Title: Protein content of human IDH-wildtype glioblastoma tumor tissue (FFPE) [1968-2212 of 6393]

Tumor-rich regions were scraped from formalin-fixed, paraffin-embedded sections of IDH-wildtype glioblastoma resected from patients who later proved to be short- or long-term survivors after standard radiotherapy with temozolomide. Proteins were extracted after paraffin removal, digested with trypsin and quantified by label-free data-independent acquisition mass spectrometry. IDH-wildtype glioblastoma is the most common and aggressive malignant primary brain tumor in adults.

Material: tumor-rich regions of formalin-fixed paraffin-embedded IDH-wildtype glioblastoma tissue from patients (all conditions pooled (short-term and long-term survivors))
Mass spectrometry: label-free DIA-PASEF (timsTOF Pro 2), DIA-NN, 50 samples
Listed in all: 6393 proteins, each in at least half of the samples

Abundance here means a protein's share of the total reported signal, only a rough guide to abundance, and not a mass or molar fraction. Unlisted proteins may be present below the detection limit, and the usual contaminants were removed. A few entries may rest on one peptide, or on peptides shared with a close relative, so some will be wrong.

rank,symbol,description,amount (ppm),seen in
1968,ARHGAP17,Rho GTPase-activating protein 17,89,48/50
1969,TRIM2,Tripartite motif-containing protein 2,89,50/50
1970,PPM1A,Protein phosphatase 1A,89,50/50
1971,EDC4,Enhancer of mRNA-decapping protein 4,89,50/50
1972,MBOAT7,Membrane-bound acylglycerophosphatidylinositol O-acyltransferase MBOAT7,89,50/50
1973,TANC1,Protein TANC1,88,50/50
1974,TMA7,Translation machinery-associated protein 7,88,49/50
1975,FAHD2A,"Oxaloacetate tautomerase FAHD2A, mitochondrial",88,50/50
1976,ABHD16A,Phosphatidylserine lipase ABHD16A,88,50/50
1977,IGHA2,Immunoglobulin heavy constant alpha 2,88,47/50
1978,TPPP3,Tubulin polymerization-promoting protein family member 3,88,50/50
1979,RFC5,Replication factor C subunit 5,88,50/50
1980,CKAP5,Cytoskeleton-associated protein 5,88,50/50
1981,PDLIM4,PDZ and LIM domain protein 4,88,48/50
1982,MCM7,DNA replication licensing factor MCM7,88,50/50
1983,TMED4,Transmembrane emp24 domain-containing protein 4,88,50/50
1984,NDUFB8,"NADH dehydrogenase [ubiquinone] 1 beta subcomplex subunit 8, mitochondrial",88,50/50
1985,PTPRC,Receptor-type tyrosine-protein phosphatase C,88,50/50
1986,KHDRBS3,"KH domain-containing, RNA-binding, signal transduction-associated protein 3",88,50/50
1987,SPON1,Spondin-1,88,43/50
1988,HAGH,"Hydroxyacylglutathione hydrolase, mitochondrial",88,50/50
1989,SLC27A4,Long-chain fatty acid transport protein 4,88,50/50
1990,C14orf1,,88,49/50
1991,RBBP7,Histone-binding protein RBBP7,88,50/50
1992,SMARCE1,SWI/SNF-related matrix-associated actin-dependent regulator of chromatin subfamily E member 1,88,50/50
1993,GUSB,Beta-glucuronidase,88,50/50
1994,UCHL5,Ubiquitin carboxyl-terminal hydrolase isozyme L5,88,50/50
1995,TRAPPC1,Trafficking protein particle complex subunit 1,88,50/50
1996,CHMP6,Charged multivesicular body protein 6,88,50/50
1997,SERPINF1,Pigment epithelium-derived factor,88,50/50
1998,TCEA1,Transcription elongation factor A protein 1,87,50/50
1999,TSTD1,Thiosulfate:glutathione sulfurtransferase,87,49/50
2000,CTNNBL1,Beta-catenin-like protein 1,87,50/50
2001,WBP2,WW domain-binding protein 2,87,50/50
2002,AEBP1,Adipocyte enhancer-binding protein 1,87,50/50
2003,DRG2,Developmentally-regulated GTP-binding protein 2,87,50/50
2004,FAF1,FAS-associated factor 1,87,50/50
2005,SLC12A2,Solute carrier family 12 member 2,87,50/50
2006,GBP2,Guanylate-binding protein 2,87,50/50
2007,EIF2A,Eukaryotic translation initiation factor 2A,87,50/50
2008,MPI,Mannose-6-phosphate isomerase,87,50/50
2009,CACYBP,Calcyclin-binding protein,87,50/50
2010,CAV1,Caveolin-1,87,49/50
2011,DENR,Density-regulated protein,86,49/50
2012,MCM6,DNA replication licensing factor MCM6,86,50/50
2013,THYN1,Thymocyte nuclear protein 1,86,50/50
2014,SELT,,86,50/50
2015,FBN1,Fibrillin-1,86,50/50
2016,EXOC2,Exocyst complex component 2,86,50/50
2017,COMMD2,COMM domain-containing protein 2,86,50/50
2018,PDCD4,Programmed cell death protein 4,86,49/50
2019,EDF1,Endothelial differentiation-related factor 1,86,50/50
2020,EMC7,Endoplasmic reticulum membrane protein complex subunit 7,86,49/50
2021,NIF3L1,NIF3-like protein 1,86,50/50
2022,CSDE1,Cold shock domain-containing protein E1,86,50/50
2023,TBC1D15,TBC1 domain family member 15,86,50/50
2024,CDIPT,CDP-diacylglycerol--inositol 3-phosphatidyltransferase,86,50/50
2025,SNRNP40,U5 small nuclear ribonucleoprotein 40 kDa protein,86,50/50
2026,RABGGTA,Geranylgeranyl transferase type-2 subunit alpha,86,50/50
2027,NAE1,NEDD8-activating enzyme E1 regulatory subunit,86,50/50
2028,MT-ND4,NADH-ubiquinone oxidoreductase chain 4,86,49/50
2029,PRMT3,Protein arginine N-methyltransferase 3,86,49/50
2030,PPM1G,Protein phosphatase 1G,86,49/50
2031,PPP1R9B,Neurabin-2,86,50/50
2032,TP53BP2,Apoptosis-stimulating of p53 protein 2,86,49/50
2033,SUN2,SUN domain-containing protein 2,86,50/50
2034,IQGAP2,Ras GTPase-activating-like protein IQGAP2,86,50/50
2035,PDCD5,Programmed cell death protein 5,86,50/50
2036,TIMM13,Mitochondrial import inner membrane translocase subunit Tim13,86,50/50
2037,SMU1,WD40 repeat-containing protein SMU1,86,50/50
2038,LSM1,U6 snRNA-associated Sm-like protein LSm1,85,50/50
2039,ALDH16A1,Aldehyde dehydrogenase family 16 member A1,85,50/50
2040,SEC11C,Signal peptidase complex catalytic subunit SEC11C,85,50/50
2041,CPT1A,"Carnitine O-palmitoyltransferase 1, liver isoform",85,50/50
2042,TSPAN3,Tetraspanin-3,85,50/50
2043,BSCL2,Seipin,85,50/50
2044,COL4A3BP,,85,50/50
2045,HLA-C,"HLA class I histocompatibility antigen, C alpha chain",85,47/50
2046,TNPO1,Transportin-1,85,50/50
2047,FAM98B,Protein FAM98B,85,50/50
2048,PTPRA,Receptor-type tyrosine-protein phosphatase alpha,85,50/50
2049,DCTN3,Dynactin subunit 3,85,50/50
2050,JAM2,Junctional adhesion molecule B,85,48/50
2051,TRAPPC4,Trafficking protein particle complex subunit 4,85,50/50
2052,PPIL1,Peptidyl-prolyl cis-trans isomerase-like 1,85,50/50
2053,ACOT13,Acyl-coenzyme A thioesterase 13,85,50/50
2054,CHMP4B,Charged multivesicular body protein 4b,85,50/50
2055,NTPCR,Cancer-related nucleoside-triphosphatase,85,50/50
2056,SNX6,Sorting nexin-6,85,50/50
2057,EPS15L1,Epidermal growth factor receptor substrate 15-like 1,84,50/50
2058,THEM6,Protein THEM6,84,50/50
2059,CRK,Adapter molecule crk,84,50/50
2060,PLOD2,"Procollagen-lysine,2-oxoglutarate 5-dioxygenase 2",84,48/50
2061,CADM2,Cell adhesion molecule 2,84,47/50
2062,FAM120A,Constitutive coactivator of PPAR-gamma-like protein 1,84,50/50
2063,ITPKB,Inositol-trisphosphate 3-kinase B,84,48/50
2064,TRIM9,E3 ubiquitin-protein ligase TRIM9,84,50/50
2065,ATP6V1F,V-type proton ATPase subunit F,84,50/50
2066,SERPINA4,Kallistatin,84,47/50
2067,TP53RK,EKC/KEOPS complex subunit TP53RK,84,50/50
2068,RSL1D1,Ribosomal L1 domain-containing protein 1,84,50/50
2069,MAP2K2,Dual specificity mitogen-activated protein kinase kinase 2,84,50/50
2070,ALDH18A1,Delta-1-pyrroline-5-carboxylate synthase,84,50/50
2071,RAP1GDS1,Rap1 GTPase-GDP dissociation stimulator 1,84,50/50
2072,RP2,Protein XRP2,84,50/50
2073,ABCB7,"Iron-sulfur clusters transporter ABCB7, mitochondrial",84,50/50
2074,PNPLA6,Patatin-like phospholipase domain-containing protein 6,84,50/50
2075,PAIP1,Polyadenylate-binding protein-interacting protein 1,84,50/50
2076,MPP1,55 kDa erythrocyte membrane protein,83,50/50
2077,ITGA7,Integrin alpha-7,83,50/50
2078,PRKRA,Interferon-inducible double-stranded RNA-dependent protein kinase activator A,83,50/50
2079,PAK2,Serine/threonine-protein kinase PAK 2,83,50/50
2080,PGGT1B,Geranylgeranyl transferase type-1 subunit beta,83,50/50
2081,UNC45A,Protein unc-45 homolog A,83,50/50
2082,EPHX2,Bifunctional epoxide hydrolase 2,83,50/50
2083,VPS33A,Vacuolar protein sorting-associated protein 33A,83,50/50
2084,GGT5,Glutathione hydrolase 5 proenzyme,83,50/50
2085,PTK7,Inactive tyrosine-protein kinase 7,83,50/50
2086,PSMB8,Proteasome subunit beta type-8,83,49/50
2087,WNK1,Serine/threonine-protein kinase WNK1,83,50/50
2088,RECQL,ATP-dependent DNA helicase Q1,83,50/50
2089,CYFIP2,Cytoplasmic FMR1-interacting protein 2,83,50/50
2090,PIGK,GPI-anchor transamidase,83,50/50
2091,SCAMP4,Secretory carrier-associated membrane protein 4,83,49/50
2092,ATP6V0C,V-type proton ATPase 16 kDa proteolipid subunit c,83,49/50
2093,PSMB7,Proteasome subunit beta type-7,82,49/50
2094,TCERG1,Transcription elongation regulator 1,82,50/50
2095,UBXN6,UBX domain-containing protein 6,82,50/50
2096,HSPA4L,Heat shock 70 kDa protein 4L,82,50/50
2097,PCK2,"Phosphoenolpyruvate carboxykinase [GTP], mitochondrial",82,50/50
2098,PCCA,"Propionyl-CoA carboxylase alpha chain, mitochondrial",82,50/50
2099,MAN2B1,Lysosomal alpha-mannosidase,82,50/50
2100,RBM25,RNA-binding protein 25,82,50/50
2101,ACP2,Lysosomal acid phosphatase,82,50/50
2102,RPL10,Large ribosomal subunit protein uL16,82,50/50
2103,USP7,Ubiquitin carboxyl-terminal hydrolase 7,82,50/50
2104,TAP1,Antigen peptide transporter 1,82,50/50
2105,LEPRE1,,82,50/50
2106,PDXP,Chronophin,82,50/50
2107,NT5DC2,5'-nucleotidase domain-containing protein 2,82,50/50
2108,MSI2,RNA-binding protein Musashi homolog 2,82,50/50
2109,TSPO,,82,50/50
2110,ARHGEF6,Rho guanine nucleotide exchange factor 6,82,50/50
2111,SAFB,Scaffold attachment factor B1,82,50/50
2112,ABHD12,Lysophosphatidylserine lipase ABHD12,82,50/50
2113,MRPL4,Large ribosomal subunit protein uL4m,82,49/50
2114,PPP2R4,,81,49/50
2115,MRPL11,Large ribosomal subunit protein uL11m,81,50/50
2116,CECR5,,81,50/50
2117,THRAP3,Thyroid hormone receptor-associated protein 3,81,50/50
2118,CMAS,N-acylneuraminate cytidylyltransferase,81,50/50
2119,TM9SF2,Transmembrane 9 superfamily member 2,81,50/50
2120,OGFR,Opioid growth factor receptor,81,50/50
2121,SRSF5,Serine/arginine-rich splicing factor 5,81,49/50
2122,CREG1,Protein CREG1,81,48/50
2123,VPS51,Vacuolar protein sorting-associated protein 51 homolog,80,49/50
2124,PYCRL,,80,50/50
2125,SNCG,Gamma-synuclein,80,49/50
2126,TSFM,"Elongation factor Ts, mitochondrial",80,50/50
2127,KIF5C,Kinesin heavy chain isoform 5C,80,50/50
2128,DYNC1LI1,Cytoplasmic dynein 1 light intermediate chain 1,80,50/50
2129,B3GAT3,Galactosylgalactosylxylosylprotein 3-beta-glucuronosyltransferase 3,80,50/50
2130,TPM2,Tropomyosin beta chain,80,50/50
2131,ECEL1,Endothelin-converting enzyme-like 1,80,48/50
2132,DNAJC8,DnaJ homolog subfamily C member 8,80,50/50
2133,BAIAP2,BAR/IMD domain-containing adapter protein 2,80,50/50
2134,MAN1C1,"Mannosyl-oligosaccharide 1,2-alpha-mannosidase IC",80,50/50
2135,SNRPA,U1 small nuclear ribonucleoprotein A,80,50/50
2136,MRPS28,Small ribosomal subunit protein bS1m,80,50/50
2137,SEC16A,Protein transport protein Sec16A,80,50/50
2138,NDUFA11,NADH dehydrogenase [ubiquinone] 1 alpha subcomplex subunit 11,80,50/50
2139,MCCC1,"Methylcrotonoyl-CoA carboxylase subunit alpha, mitochondrial",79,50/50
2140,ATP2B2,Plasma membrane calcium-transporting ATPase 2,79,50/50
2141,PRPF6,Pre-mRNA-processing factor 6,79,50/50
2142,TTC37,,79,50/50
2143,GPD1L,Glycerol-3-phosphate dehydrogenase 1-like protein,79,50/50
2144,UBL4A,Ubiquitin-like protein 4A,79,50/50
2145,RBM10,,79,50/50
2146,SYNGR3,Synaptogyrin-3,79,39/50
2147,PON1,Serum paraoxonase/arylesterase 1,79,50/50
2148,SUGP2,SURP and G-patch domain-containing protein 2,79,50/50
2149,PRRC2C,Protein PRRC2C,79,50/50
2150,AASS,"Alpha-aminoadipic semialdehyde synthase, mitochondrial",79,50/50
2151,COA3,"Cytochrome c oxidase assembly factor 3 homolog, mitochondrial",79,50/50
2152,ATL1,Atlastin-1,79,50/50
2153,EFTUD1,,79,49/50
2154,TMEM65,Transmembrane protein 65,79,50/50
2155,ARFGAP2,ADP-ribosylation factor GTPase-activating protein 2,79,49/50
2156,VAV3,Guanine nucleotide exchange factor VAV3,79,37/50
2157,GCDH,"Glutaryl-CoA dehydrogenase, mitochondrial",79,50/50
2158,DUT,"Deoxyuridine 5'-triphosphate nucleotidohydrolase, mitochondrial",79,50/50
2159,TSPYL1,Testis-specific Y-encoded-like protein 1,78,43/50
2160,TBCB,Tubulin-folding cofactor B,78,46/50
2161,WDR82,WD repeat-containing protein 82,78,50/50
2162,MAPRE3,Microtubule-associated protein RP/EB family member 3,78,50/50
2163,TBC1D24,TBC1 domain family member 24,78,50/50
2164,POTEKP,Putative beta-actin-like protein 3,78,50/50
2165,OSTF1,Osteoclast-stimulating factor 1,78,50/50
2166,TOP1,DNA topoisomerase 1,78,50/50
2167,EIF2B5,Translation initiation factor eIF2B subunit epsilon,78,50/50
2168,EIF3D,Eukaryotic translation initiation factor 3 subunit D,78,50/50
2169,GAR1,H/ACA ribonucleoprotein complex subunit 1,78,49/50
2170,SPR,Sepiapterin reductase,78,50/50
2171,CAMK2B,Calcium/calmodulin-dependent protein kinase type II subunit beta,78,50/50
2172,LPP,Lipoma-preferred partner,78,50/50
2173,TRIP6,Thyroid receptor-interacting protein 6,78,49/50
2174,SEC24A,Protein transport protein Sec24A,78,50/50
2175,IL18,Interleukin-18,78,50/50
2176,ITPR2,"Inositol 1,4,5-trisphosphate-gated calcium channel ITPR2",78,50/50
2177,ADSL,Adenylosuccinate lyase,78,50/50
2178,GMDS,"GDP-mannose 4,6 dehydratase",78,49/50
2179,PHLDB1,Pleckstrin homology-like domain family B member 1,77,50/50
2180,DOCK7,Dedicator of cytokinesis protein 7,77,50/50
2181,MYO5B,Unconventional myosin-Vb,77,47/50
2182,INPP4A,Inositol polyphosphate-4-phosphatase type I A,77,50/50
2183,GOLIM4,Golgi integral membrane protein 4,77,49/50
2184,RPE,Ribulose-phosphate 3-epimerase,77,50/50
2185,EPB49,,77,50/50
2186,PABPC4,Polyadenylate-binding protein 4,77,50/50
2187,EIF3G,Eukaryotic translation initiation factor 3 subunit G,77,50/50
2188,ERBB2IP,,77,50/50
2189,SCFD1,Sec1 family domain-containing protein 1,77,50/50
2190,EHD3,EH domain-containing protein 3,77,50/50
2191,MANF,Mesencephalic astrocyte-derived neurotrophic factor,77,49/50
2192,PAPSS1,Bifunctional 3'-phosphoadenosine 5'-phosphosulfate synthase 1,77,50/50
2193,MICAL1,[F-actin]-monooxygenase MICAL1,77,50/50
2194,IGFALS,Insulin-like growth factor-binding protein complex acid labile subunit,77,50/50
2195,PTPN12,Tyrosine-protein phosphatase non-receptor type 12,77,50/50
2196,ELP3,Elongator complex protein 3,77,50/50
2197,ATP12A,Potassium-transporting ATPase alpha chain 2,76,50/50
2198,FAM120C,Constitutive coactivator of PPAR-gamma-like protein 2,76,50/50
2199,SF3A3,Splicing factor 3A subunit 3,76,50/50
2200,DAK,,76,49/50
2201,TMX2,Thioredoxin-related transmembrane protein 2,76,49/50
2202,ISOC1,Isochorismatase domain-containing protein 1,76,50/50
2203,PIGS,GPI-anchor transamidase component PIGS,76,50/50
2204,EMC6,ER membrane protein complex subunit 6,76,47/50
2205,EXOC4,Exocyst complex component 4,76,50/50
2206,UGDH,UDP-glucose 6-dehydrogenase,76,50/50
2207,LARS2,"Leucine--tRNA ligase, mitochondrial",76,50/50
2208,HCFC1,Host cell factor 1,76,50/50
2209,NCAM2,Neural cell adhesion molecule 2,76,46/50
2210,FUK,,76,49/50
2211,COX7A2L,"Cytochrome c oxidase subunit 7A2-like, mitochondrial",76,50/50
2212,SAP18,Histone deacetylase complex subunit SAP18,76,50/50